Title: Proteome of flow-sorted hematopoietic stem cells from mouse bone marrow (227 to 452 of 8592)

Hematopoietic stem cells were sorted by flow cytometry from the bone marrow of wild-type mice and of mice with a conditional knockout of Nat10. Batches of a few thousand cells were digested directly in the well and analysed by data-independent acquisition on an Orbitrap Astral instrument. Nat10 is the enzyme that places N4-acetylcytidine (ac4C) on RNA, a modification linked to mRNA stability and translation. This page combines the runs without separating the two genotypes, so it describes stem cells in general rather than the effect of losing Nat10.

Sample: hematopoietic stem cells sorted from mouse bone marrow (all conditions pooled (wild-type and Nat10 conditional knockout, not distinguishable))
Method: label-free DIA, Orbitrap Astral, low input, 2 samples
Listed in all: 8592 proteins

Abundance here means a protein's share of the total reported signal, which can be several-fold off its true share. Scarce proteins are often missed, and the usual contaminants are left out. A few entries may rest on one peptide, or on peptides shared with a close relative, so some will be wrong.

227. Srsf7 [Q8BL97]	820 ppm
228. Pa2g4 [P50580]	820 ppm
229. Rpl29 [P47915]	820 ppm
230. Lcp1 [Q61233]	810 ppm
231. Ruvbl1 [P60122]	810 ppm
232. Fermt3 [Q8K1B8]	810 ppm
233. Cyb5r3 [Q9DCN2]	800 ppm
234. Sri [Q6P069]	800 ppm
235. Cox6c [Q9CPQ1]	800 ppm
236. Nop56 [Q9D6Z1]	790 ppm
237. Atic [Q9CWJ9]	790 ppm
238. Sh3bgrl3 [Q91VW3]	790 ppm
239. Cox5b [P19536]	790 ppm
240. Atp5me [Q06185]	780 ppm
241. Rps11 [P62281]	770 ppm
242. Ywhab [Q9CQV8]	770 ppm
243. Ywhaq [P68254]	770 ppm
244. Sec11a [Q9R0P6]	770 ppm
245. Nono [Q99K48]	760 ppm
246. Dhx15 [O35286]	760 ppm
247. Cct6a [P80317]	760 ppm
248. Cct8 [P42932]	760 ppm
249. Pcna [P17918]	760 ppm
250. Eftud2 [O08810]	750 ppm
251. Hnrnpul2 [Q00PI9]	750 ppm
252. Rps14 [P62264]	740 ppm
253. Eif4a3 [Q91VC3]	730 ppm
254. Slc25a11 [Q9CR62]	720 ppm
255. Decr1 [Q9CQ62]	720 ppm
256. Hsd17b10 [O08756]	720 ppm
257. Mrc1 [Q61830]	710 ppm
258. Pebp1 [P70296]	710 ppm
259. Rbm14 [Q8C2Q3]	700 ppm
260. Tcp1 [P11983]	700 ppm
261. Ptma [P26350]	700 ppm
262. Hdac1 [O09106]	700 ppm
263. Tmed10 [Q9D1D4]	700 ppm
264. Rps15a [P62245]	700 ppm
265. Snrpa1 [P57784]	700 ppm
266. Rpl23 [P62830]	690 ppm
267. Snrpd3 [P62320]	690 ppm
268. Rpl18a [P62717]	690 ppm
269. Atp2a3 [Q64518]	690 ppm
270. Ssr4 [Q62186]	690 ppm
271. Acin1 [Q9JIX8]	690 ppm
272. Rpl35a [O55142]	680 ppm
273. Uba1 [Q02053]	680 ppm
274. Capzb [P47757]	680 ppm
275. Ruvbl2 [Q9WTM5]	680 ppm
276. Cotl1 [Q9CQI6]	680 ppm
277. Tpm4 [Q6IRU2]	680 ppm
278. Nucb1 [Q02819]	670 ppm
279. Rps10 [P63325]	670 ppm
280. Lasp1 [Q61792]	670 ppm
281. Prpf8 [Q99PV0]	670 ppm
282. St13 [Q99L47]	670 ppm
283. Ca2 [P00920]	670 ppm
284. Hnrnpf [Q9Z2X1]	670 ppm
285. Pcbp1 [P60335]	670 ppm
286. Tmed9 [Q99KF1]	660 ppm
287. Cyb5a [P56395]	660 ppm
288. Tardbp [Q921F2]	660 ppm
289. Prkcsh [O08795]	660 ppm
290. H2ac20/Hist2h2aa1 [Q64523]	650 ppm
291. Ube2v1 [Q9CZY3]	650 ppm
292. Asph [Q8BSY0]	650 ppm
293. Stip1 [Q60864]	650 ppm
294. Eif5a [P63242]	650 ppm
295. Kpnb1 [P70168]	640 ppm
296. Rbbp7 [Q60973]	640 ppm
297. Ube2l3 [P68037]	640 ppm
298. Alox5ap [P30355]	640 ppm
299. Rab2a [P53994]	640 ppm
300. Vat1 [Q62465]	640 ppm
301. Pck2 [Q8BH04]	640 ppm
302. Erh [P84089]	630 ppm
303. Pgd [Q9DCD0]	620 ppm
304. Sfn [O70456]	620 ppm
305. Rab27b [Q99P58]	620 ppm
306. Rrbp1 [Q99PL5]	610 ppm
307. Ewsr1 [Q61545]	610 ppm
308. Hexb [P20060]	610 ppm
309. Mdh1 [P14152]	610 ppm
310. Acsf2 [Q8VCW8]	610 ppm
311. Por [P37040]	610 ppm
312. Hint1 [P70349]	600 ppm
313. Cct4 [P80315]	600 ppm
314. Ddx3x [Q62167]	600 ppm
315. Dlst [Q9D2G2]	600 ppm
316. Atp2a2 [O55143]	600 ppm
317. Arf4 [P61750]	600 ppm
318. Cbx3 [P23198]	600 ppm
319. Khdrbs1 [Q60749]	600 ppm
320. Atp5mk [Q78IK2]	600 ppm
321. Nop58 [Q6DFW4]	590 ppm
322. Ywhah [P68510]	590 ppm
323. Myl6 [Q60605]	590 ppm
324. Rps20 [P60867]	590 ppm
325. Immt [Q8CAQ8]	590 ppm
326. Smarca5 [Q91ZW3]	590 ppm
327. Api5 [O35841]	590 ppm
328. Mybbp1a [Q7TPV4]	580 ppm
329. Serbp1 [Q9CY58]	580 ppm
330. Oat [P29758]	580 ppm
331. Sub1 [P11031]	580 ppm
332. Lman1 [Q9D0F3]	580 ppm
333. Raly [Q64012]	580 ppm
334. Calu [O35887]	580 ppm
335. Snrnp200 [Q6P4T2]	580 ppm
336. Ap2m1 [P84091]	580 ppm
337. Sfxn1 [Q99JR1]	570 ppm
338. Tpm1 [P58771]	570 ppm
339. Cct7 [P80313]	570 ppm
340. Hnrnph1 [O35737]	570 ppm
341. Snd1 [Q78PY7]	570 ppm
342. Rpl9 [P51410]	570 ppm
343. Ptms [Q9D0J8]	570 ppm
344. Lta4h [P24527]	560 ppm
345. Tkt [P40142]	560 ppm
346. Samhd1 [Q60710]	560 ppm
347. Chd4 [Q6PDQ2]	560 ppm
348. Fmo1 [P50285]	550 ppm
349. Dad1 [P61804]	550 ppm
350. Fscn1 [Q61553]	540 ppm
351. Sec22b [O08547]	540 ppm
352. Dars1 [Q922B2]	540 ppm
353. Rcn3 [Q8BH97]	540 ppm
354. Rtn4 [Q99P72]	540 ppm
355. Hcfc1 [Q61191]	540 ppm
356. Ppp2r1a [Q76MZ3]	540 ppm
357. Cand1 [Q6ZQ38]	540 ppm
358. Arpc5 [Q9CPW4]	540 ppm
359. Ndufs1 [Q91VD9]	530 ppm
360. Cmpk1 [Q9DBP5]	530 ppm
361. Matr3 [Q8K310]	530 ppm
362. H2ax [P27661]	530 ppm
363. Rps3a [P97351]	530 ppm
364. Tpr [F6ZDS4]	530 ppm
365. Anxa2 [P07356]	530 ppm
366. Ppp2cb/Ppp2ca [P62715]	530 ppm
367. Pdha1 [P35486]	520 ppm
368. Phgdh [Q61753]	520 ppm
369. Bin2 [D3Z6Q9]	520 ppm
370. Rpl32 [P62911]	520 ppm
371. Gdi2 [Q61598]	520 ppm
372. Pgk1 [P09411]	520 ppm
373. Tmsb4x [P20065]	520 ppm
374. Sptbn1 [Q62261]	520 ppm
375. Ap1b1 [O35643]	510 ppm
376. Tapbp [Q9R233]	510 ppm
377. Snu13 [Q9D0T1]	510 ppm
378. Aldh9a1 [Q9JLJ2]	510 ppm
379. S100a13 [P97352]	510 ppm
380. Cap1 [P40124]	510 ppm
381. Hsd17b4 [P51660]	500 ppm
382. Uqcrfs1 [Q9CR68]	500 ppm
383. Fh [P97807]	500 ppm
384. Mtco2 [P00405]	500 ppm
385. Rab14 [Q91V41]	500 ppm
386. Ctsg [P28293]	500 ppm
387. Sdha [Q8K2B3]	500 ppm
388. Sar1b [Q9CQC9]	500 ppm
389. Hspa4 [Q61316]	500 ppm
390. Pml [Q60953]	490 ppm
391. Sf3a3 [Q9D554]	490 ppm
392. Cct2 [P80314]	490 ppm
393. Nup93 [Q8BJ71]	490 ppm
394. Pabpn1 [Q8CCS6]	490 ppm
395. Rab38 [Q8QZZ8]	490 ppm
396. Basp1 [Q91XV3]	490 ppm
397. Ddx1 [Q91VR5]	490 ppm
398. Psmd11 [Q8BG32]	490 ppm
399. Thrap3 [Q569Z6]	490 ppm
400. Psmc2 [P46471]	490 ppm
401. Cox6a1 [P43024]	480 ppm
402. Stt3a [P46978]	480 ppm
403. Scp2 [P32020]	480 ppm
404. Arpc2 [Q9CVB6]	480 ppm
405. Rps12 [P63323]	480 ppm
406. Sap18 [O55128]	480 ppm
407. Bclaf1 [Q8K019]	480 ppm
408. Aldob [Q91Y97]	480 ppm
409. Smc1a [Q9CU62]	480 ppm
410. Anp32b [Q9EST5]	480 ppm
411. Nolc1 [E9Q5C9]	480 ppm
412. Alox5 [P48999]	480 ppm
413. Fkbp1a [P26883]	470 ppm
414. Hmgb1 [P63158]	470 ppm
415. Spcs3 [Q6ZWQ7]	470 ppm
416. Dek [Q7TNV0]	470 ppm
417. Mcm3 [P25206]	470 ppm
418. Mcm5 [P49718]	470 ppm
419. Arpc3 [Q9JM76]	460 ppm
420. Mtatp8 [P03930]	460 ppm
421. Gtf2i [Q9ESZ8]	460 ppm
422. Serpinb1a [Q9D154]	460 ppm
423. Ogdh [Q60597]	460 ppm
424. Cct5 [P80316]	460 ppm
425. Sec61a1 [P61620]	460 ppm
426. Myod1 [P10085]	460 ppm
427. Rab6a [P35279]	460 ppm
428. Glod4 [Q9CPV4]	460 ppm
429. Vapa [Q9WV55]	460 ppm
430. Ap2a2 [P17427]	450 ppm
431. Rcc1 [Q8VE37]	450 ppm
432. Anxa6 [P14824]	450 ppm
433. Marcksl1 [P28667]	450 ppm
434. Shmt2 [Q9CZN7]	450 ppm
435. Prdx5 [P99029]	450 ppm
436. Ppid [Q9CR16]	450 ppm
437. Psmc1 [P62192]	450 ppm
438. Hadh [Q61425]	450 ppm
439. Sdhb [Q9CQA3]	450 ppm
440. Cdc5l [Q6A068]	450 ppm
441. Flnb [Q80X90]	440 ppm
442. Hdgf [P51859]	440 ppm
443. Chchd3 [Q9CRB9]	440 ppm
444. Ssrp1 [Q08943]	440 ppm
445. Mthfd1 [Q922D8]	440 ppm
446. Srrm2 [Q8BTI8]	440 ppm
447. Luc7l2 [Q7TNC4]	440 ppm
448. Top2b [Q64511]	440 ppm
449. Ssb [P32067]	440 ppm
450. Hexa [P29416]	430 ppm
451. Hmgn2 [P09602]	430 ppm
452. Septin7 [O55131]	430 ppm